PE P-16:0_20:4

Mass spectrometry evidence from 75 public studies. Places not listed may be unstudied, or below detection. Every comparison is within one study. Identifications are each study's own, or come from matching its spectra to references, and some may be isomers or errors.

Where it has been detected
blood plasma (Homo sapiens) | 8 studies
liver (Mus musculus) | 5 studies
blood plasma (Mus musculus) | 5 studies
brain (Mus musculus) | 3 studies
HEK293 cells (Homo sapiens) | 2 studies
blood serum (Homo sapiens) | 2 studies
iPSC-derived microglia (Homo sapiens) | 2 studies
heart (Mus musculus) | 2 studies
ear skin (Mus musculus) | 2 studies
feces (Mus musculus) | 2 studies
bone marrow-derived macrophages (Mus musculus) | 2 studies
blood serum (Mus musculus) | 2 studies
CD8+ T cells (Mus musculus) | 2 studies
cerebrum (Mus musculus) | 2 studies
right ventricle (Ovis aries) | 2 studies
blood plasma (Canis lupus familiaris) | 1 study
17CM98 cells (Canis lupus familiaris) | 1 study
Abram cells (Canis lupus familiaris) | 1 study
Angus cells (Canis lupus familiaris) | 1 study
Bliley cells (Canis lupus familiaris) | 1 study
C2 cells (Canis lupus familiaris) | 1 study
CML10C2 cells (Canis lupus familiaris) | 1 study
CML6M cells (Canis lupus familiaris) | 1 study
CMT12 cells (Canis lupus familiaris) | 1 study
CMT27 cells (Canis lupus familiaris) | 1 study
CTAC cells (Canis lupus familiaris) | 1 study
Cindy-HSA cells (Canis lupus familiaris) | 1 study
D17 cells (Canis lupus familiaris) | 1 study
DH82 cells (Canis lupus familiaris) | 1 study
Den-HSA cells (Canis lupus familiaris) | 1 study
Gracie cells (Canis lupus familiaris) | 1 study
HMPOS cells (Canis lupus familiaris) | 1 study
Jones cells (Canis lupus familiaris) | 1 study
Kinsey cells (Canis lupus familiaris) | 1 study
McKinley cells (Canis lupus familiaris) | 1 study
Moresco cells (Canis lupus familiaris) | 1 study
Nike cells (Canis lupus familiaris) | 1 study
OS24 cells (Canis lupus familiaris) | 1 study
OSA8 cells (Canis lupus familiaris) | 1 study
PARKS cells (Canis lupus familiaris) | 1 study
SB cells (Canis lupus familiaris) | 1 study
STSA-1 cells (Canis lupus familiaris) | 1 study
Tyler1 cells (Canis lupus familiaris) | 1 study
Tyler2 cells (Canis lupus familiaris) | 1 study
Yamane cells (Canis lupus familiaris) | 1 study
skeletal muscle (Danio rerio) | 1 study
whole body (Haemonchus contortus) | 1 study
dried blood spots (Homo sapiens) | 1 study
dedifferentiated liposarcoma cells (Homo sapiens) | 1 study
breast milk (Homo sapiens) | 1 study
subcutaneous adipose tissue (Homo sapiens) | 1 study
visceral adipose tissue (Homo sapiens) | 1 study
MDA-MB-231 cells (Homo sapiens) | 1 study
superior frontal grey matter (Homo sapiens) | 1 study
superior frontal white matter (Homo sapiens) | 1 study
superior parietal grey matter (Homo sapiens) | 1 study
superior parietal white matter (Homo sapiens) | 1 study
A375 cells (Homo sapiens) | 1 study
hippocampus (Homo sapiens) | 1 study
umbilical cord blood plasma (Homo sapiens) | 1 study
HCT116 spheroids (Homo sapiens) | 1 study
HT-29 spheroids (Homo sapiens) | 1 study
aortic valve (Homo sapiens) | 1 study
U2OS cells (Homo sapiens) | 1 study
MCF-7 cells (Homo sapiens) | 1 study
T-47D cells (Homo sapiens) | 1 study
A549 cells (Homo sapiens) | 1 study
MIA PaCa-2 cells (Homo sapiens) | 1 study
temporal cortex (Brodmann area 38) (Homo sapiens) | 1 study
HAP1 cells (Homo sapiens) | 1 study
Hep3B cells (Homo sapiens) | 1 study
dorsolateral prefrontal cortex (Homo sapiens) | 1 study
HT-1080 cells (Homo sapiens) | 1 study
adipocyte spheroids (Homo sapiens) | 1 study
microglia (Homo sapiens) | 1 study
C2C12 cells (Mus musculus) | 1 study
adrenal gland (Mus musculus) | 1 study
brown adipose tissue (Mus musculus) | 1 study
eye (Mus musculus) | 1 study
kidney (Mus musculus) | 1 study
skeletal muscle (Mus musculus) | 1 study
small intestine (Mus musculus) | 1 study
testis (Mus musculus) | 1 study
white adipose tissue (Mus musculus) | 1 study
cecal contents (Mus musculus) | 1 study
cecal contents (Mus musculus with Clostridioides difficile) | 1 study
embryonic fibroblasts (Mus musculus) | 1 study
inguinal adipose tissue (Mus musculus) | 1 study
perigonadal adipose tissue (Mus musculus) | 1 study
lung (Mus musculus) | 1 study
heart ventricle (Mus musculus) | 1 study
liver tumor (Mus musculus) | 1 study
mPDAC1 cells (Mus musculus) | 1 study
pancreatic tumor cancer cells (Mus musculus) | 1 study
pancreatic cancer cells (Mus musculus) | 1 study
microglia (Mus musculus) | 1 study
spinal cord (Mus musculus) | 1 study
cortex (Mus musculus) | 1 study
spleen (Myotis lucifugus) | 1 study
spleen (Myotis lucifugus with Pseudogymnoascus destructans) | 1 study
white adipose tissue (Myotis lucifugus) | 1 study
blood plasma (Rattus norvegicus) | 1 study

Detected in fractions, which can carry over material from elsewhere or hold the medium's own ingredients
egg, lipid extract (Apis mellifera) | 1 study
skeletal muscle, mitochondria (Homo sapiens) | 1 study
frontal cortex, extracellular vesicles (Homo sapiens) | 1 study
heart, mitochondria (Mus musculus) | 1 study
blood plasma, lipoprotein fractions (Mus musculus) | 1 study
kidney cortex, mitochondria (Rattus norvegicus) | 1 study

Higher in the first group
pansteatitis vs healthy, in males, in adipose tissue of wild-caught male Mozambique tilapia from Loskop Dam: 3.5× (n=9)
dnPI3K transgene (homozygous) vs non-transgenic, males, in atria of approximately 20-week-old male FVB/N mice: 1.6× (n=7)
Crohn disease vs non-IBD controls, in serum of adult people: 1.6× (n=20)
acetylated LDL preload vs untreated, in bone marrow-derived macrophages from male C57BL/6J mice: 1.8× (n=4)
TLR7 ligand (24 h) vs untreated, in bone marrow-derived macrophages differentiated in culture from C57BL/6J mice: 1.6× (n=4)
TLR7 ligand (48 h) vs untreated, in bone marrow-derived macrophages from C57BL/6J mice: 1.5× (n=4)
TLR3 ligand vs untreated, in bone marrow-derived macrophages from C57BL/6J mice, wild-type: 1.6× (n=4)
TLR4 ligand vs untreated, in bone marrow-derived macrophages from C57BL/6J mice, wild-type: 2× (n=4)
TLR4 ligand plus interferon-gamma vs untreated, in bone marrow-derived macrophages from C57BL/6J mice, wild-type: 1.7× (n=4)
hippuric acid pre-treatment vs none, both stimulated with LPS plus IFNγ, in bone marrow-derived macrophages from mice: 3.3× (n=4)
30 h after C. difficile challenge vs before challenge, in cecal content of cefoperazone-treated adult C57BL/6 mice: 2× (n=7)
high-cellulose purified diet with 1.9% inulin vs low-fiber purified diet, both with anti-PD-1, in feces of female C57BL/6J mice bearing subcutaneous tumors: 3.6× (n=6)
dilated cardiomyopathy vs non-transgenic, both on standard chow, in ventricles of 26-week-old female mice: 1.9× (n=8)
alkylglycerol diet vs standard chow, in dilated cardiomyopathy, in ventricles of 26-week-old female mice: 1.7× (n=7)
alkylglycerol diet vs standard chow, in non-transgenic mice, in ventricles of 26-week-old female mice: 1.9× (n=11)
dilated cardiomyopathy vs non-transgenic, both on standard chow, in ventricles of 26-week-old male mice: 1.6× (n=7); this study has 2 more such comparisons
giredestrant (7 days) vs DMSO, in human MCF-7 breast cancer cells: 3.1× (n=4)
giredestrant (14 days) vs DMSO, in human MCF-7 breast cancer cells: 3× (n=4)
giredestrant (1 nM, 7 days) vs DMSO, in human MCF-7 breast cancer cells: 3.3× (n=4)
palbociclib (200 nM, 7 days) vs DMSO, in human MCF-7 breast cancer cells: 2× (n=4)
giredestrant plus palbociclib (7 days) vs DMSO, in human MCF-7 breast cancer cells: 5.7× (n=4)
lipid-depleted vs lipid-replete serum, in RPMI, in KrasG12D; Trp53-null mouse pancreatic ductal adenocarcinoma cells (mPDAC1) cultured in RPMI-1640: 2.2× (n=3)
giredestrant (1 nM, 7 days) vs DMSO, in human T-47D breast cancer cells: 1.5× (n=4)
palbociclib (200 nM, 7 days) vs DMSO, in human T-47D breast cancer cells: 1.8× (n=4)
giredestrant plus palbociclib (7 days) vs DMSO, in human T-47D breast cancer cells: 2.9× (n=4)

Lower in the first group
Fads2 knockout vs wild type, in adrenal gland of 8-10 week old male C57BL/6J mice: 4.8× (n=3)
calcific vs mildly diseased section, in bicuspid aortic valve tissue from male patients with fibro-calcific aortic valve disease: 1.7× (n=4)
db/db diabetic vs db/m control, both at daytime (ZT5), in EDTA blood plasma of 10-month-old male db/db mice vs EDTA blood plasma of 10-month-old male db/m mice: 2.2× (n=4)
db/db diabetic vs db/m control, both at night (ZT17), in EDTA blood plasma of 10-month-old male db/db mice vs EDTA blood plasma of 10-month-old male db/m mice: 1.9× (n=3)
pancreatic cancer vs healthy, in human blood plasma: 3.4× (n=104)
TLR4 ligand (48 h) vs no ligand, both preloaded with acetylated LDL, in bone marrow-derived macrophages from male C57BL/6J mice: 1.9× (n=4)
TLR4 ligand plus interferon-gamma vs untreated, in IFNAR knockout cells, in bone marrow-derived macrophages from C57BL/6J mice, IFNAR knockout: 1.5× (n=4)
LPS plus IFNγ vs untreated, in bone marrow-derived macrophages from mice: 3.9× (n=4)
Fads2 knockout vs wild type, in brain of 8-10 week old male C57BL/6J mice: 1.8× (n=3)
Fads2 knockout vs wild type, in brown adipose tissue of 8-10 week old male C57BL/6J mice: 3.3× (n=3)
Fads2 knockout vs wild type, in ear skin of 8-10 week old male C57BL/6J mice: 2.9× (n=3)
Fads2 knockout vs wild type, in eye of 8-10 week old male C57BL/6J mice: 3.6× (n=3)
grain-based chow vs low-fiber purified diet, both with anti-PD-1, in feces of female C57BL/6J mice bearing subcutaneous tumors: 110× (n=6)
Fads2 knockout vs wild type, in kidney of 8-10 week old male C57BL/6J mice: 2.5× (n=3)
Fads2 knockout vs wild type, in liver of 8-10 week old male C57BL/6J mice: 4.1× (n=3)
arginine supplementation (1.149 mM) vs none, in TIFM with lipid-replete serum, in KrasG12D; Trp53-null mouse pancreatic ductal adenocarcinoma cells (mPDAC1) cultured in TIFM supplemented with 1.149 mM arginine vs KrasG12D; Trp53-null mouse pancreatic ductal adenocarcinoma cells (mPDAC1) cultured in TIFM: 1.7× (n=3)
Fads2 knockout vs wild type, in skeletal muscle of 8-10 week old male C57BL/6J mice: 2.7× (n=3)
Fads2 knockout vs wild type, in testis of 8-10 week old male C57BL/6J mice: 3.5× (n=3)
Fads2 knockout vs wild type, in white adipose tissue of 8-10 week old male C57BL/6J mice: 3.1× (n=3)